# Mus musculus Il1r2 Interleukin-1 receptor type 2

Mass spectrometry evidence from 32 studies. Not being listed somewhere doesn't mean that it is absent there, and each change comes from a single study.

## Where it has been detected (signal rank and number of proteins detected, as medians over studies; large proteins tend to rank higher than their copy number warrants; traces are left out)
  blood plasma [no. 360 of 840 (7 studies, 230 to 600)]
  blood serum [no. 360 of 840 (3 studies, 270 to 580)]
  urine [no. 560 of 2000 (1 study)]
  ascites [no. 500 of 1500 (2 studies, 470 to 540)]
  MutuDC cells [no. 1200 of 6400 (1 study)]
  subcutaneous white adipose tissue [no. 1800 of 6100 (3 studies, 410 to 2500)]
  synovial fluid [no. 1100 of 2000 (1 study)]
  cerebrospinal fluid [no. 1200 of 1900 (2 studies, 1100 to 1200)]
  subcutaneous adipose tissue [no. 3700 of 8700 (1 study)]
  adipose tissue [no. 4100 of 6500 (1 study)]
  Th2 cells [no. 4700 of 7100 (1 study)]

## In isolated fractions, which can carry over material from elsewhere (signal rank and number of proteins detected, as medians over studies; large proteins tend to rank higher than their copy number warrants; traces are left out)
  blood serum, glycoprotein enrichment [no. 150 of 600 (1 study)]
  bone marrow neutrophils, neutrophil extracellular traps (Mus musculus with SFTS virus) [no. 770 of 4200 (1 study)]
  bone marrow neutrophils, neutrophil extracellular traps [no. 1100 of 4600 (1 study)]

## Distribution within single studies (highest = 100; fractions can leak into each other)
  subcutaneous white adipose tissue 100

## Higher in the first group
  LPS (48 h) vs unchallenged, wild type mice, in bronchoalveolar lavage fluid of mice: 3.2x
  LPS (48 h) vs unchallenged, mannose receptor knockout mice, in bronchoalveolar lavage fluid of mice: 2.3x
  pexidartinib (PLX3397) microglia depletion vs untreated control, in cerebrospinal fluid of 3-month-old C57BL/6J mice: 1.8x (n=9)
  IL-4 and IL-33 vs untreated, in cultured primary mouse mast cells: 2.4x (n=4)
  monocytic MDSC vs TAM, in purified monocytic myeloid-derived suppressor cells differentiated ex vivo from bone marrow of C57BL/6 mice vs ex vivo differentiated bone marrow-derived myeloid cells of C57BL/6 mice cultured in B16F0-MCSF conditioned medium: 6.4x (n=3)
  bafilomycin A1 vs mock, in MutuDC dendritic cell line from mouse: 1.6x (n=3)
  hypoxia vs normoxia, wild type, in murine T cells: quantified only in WT hypoxia (n=4)
  IL-1β and IL-23 (psoriatic) vs IL-7 alone (homeostatic), in in vitro-expanded IL-17-producing γδ T cells from mouse lymph nodes: 1.9x (n=12)

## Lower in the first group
  Compound 27 Elovl1 inhibitor (7 days) vs vehicle, in membrane fraction of bone marrow cells from INR leukemic mice co-cultured with bone marrow endothelial cells: 2.4x (n=3)
  CpG vs mock, in MutuDC dendritic cell line from mouse: 35x (n=3)
  IRE1 knockout vs wild type, in murine T cells: 1.8x (n=3)

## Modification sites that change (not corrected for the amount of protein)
  T245 O-GalNAc glycosylation (P27931): Galnt3 knockout vs wild type, in submandibular gland of six-month-old male mice: 1.8x higher (n=2)